# IKBKG, NF-kappa-B essential modulator, Sus scrofa

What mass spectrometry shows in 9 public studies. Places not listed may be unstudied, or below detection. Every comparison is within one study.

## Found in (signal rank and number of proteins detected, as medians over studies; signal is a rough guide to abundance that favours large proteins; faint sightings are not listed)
endometrium | #1700 of 5100 (1 study)
lung | #2500 of 4600 (1 study)
WSL cells | #2200 of 3300 (2 studies, 1900 to 2400)
left ventricle | #2800 of 5000 (1 study)
right ventricle | #2800 of 5000 (1 study)
left atrium | #3000 of 5200 (1 study)
right atrium | #3000 of 5200 (1 study)
anterior pituitary cells | #3600 of 6400 (1 study)
pancreatic ductal organoids | #4400 of 8300 (1 study)

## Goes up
longissimus dorsi muscle of small-body Lijiang pigs | 6 months vs 0 months old, small-body Lijiang pigs | 1.6x (n=3)

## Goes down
monocyte-derived macrophages differentiated in culture from blood of domestic pigs | African swine fever virus infection (24 h) vs mock infection | 2.8x (n=3)